## TH BH4_AAA_HYDROXYL_2 domain-containing protein in Cavia porcellus

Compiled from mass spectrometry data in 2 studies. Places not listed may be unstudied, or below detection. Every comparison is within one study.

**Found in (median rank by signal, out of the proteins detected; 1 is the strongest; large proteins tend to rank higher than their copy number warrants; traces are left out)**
• retina [#1700 of 6600 (1 study)]
• choroid [#1900 of 6700 (1 study)]
• sclera [#2800 of 6100 (1 study)]

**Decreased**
• aortic constriction plus isoproterenol heart failure vs sham control, in left ventricle free wall of guinea pig hearts: 1.6× (n=4)

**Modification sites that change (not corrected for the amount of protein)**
• S19 phosphorylation (XP_003468387.1): SB p38 inhibitor treatment vs no inhibitor, both in aortic constriction plus isoproterenol heart failure, in left ventricle free wall of guinea pig hearts: 1.7× lower (n=4)